pld3, 5'-3' exonuclease PLD3, Danio rerio

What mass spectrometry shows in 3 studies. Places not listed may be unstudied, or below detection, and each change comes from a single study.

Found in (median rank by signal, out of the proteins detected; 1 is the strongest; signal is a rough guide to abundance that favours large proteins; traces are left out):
  larva — rank 3800 of 6000 (1 study)
  embryo — rank 4400 of 7700 (1 study)

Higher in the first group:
  day 28 (late stationary phase) vs day 4 (early exponential phase), in zebrafish PAC2 embryonic cell line cultured cells: 2-fold (n=3)
  day 18 (early stationary phase) vs day 7 (mid-exponential phase), in zebrafish PAC2 embryonic cell line cultured cells: 2.8-fold (n=3)